PADG_05893 Nucleosome assembly protein, Paracoccidioides brasiliensis

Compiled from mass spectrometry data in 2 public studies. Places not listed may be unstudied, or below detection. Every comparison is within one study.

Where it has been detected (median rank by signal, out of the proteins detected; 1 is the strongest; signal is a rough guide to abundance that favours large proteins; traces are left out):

cultured cells | #430 of 1800 (1 study)
yeast cells | #360 of 1200 (1 study)

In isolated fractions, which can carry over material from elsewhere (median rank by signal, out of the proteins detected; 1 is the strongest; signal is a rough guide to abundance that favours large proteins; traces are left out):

cultured cells, extracellular vesicles | #35 of 660 (1 study)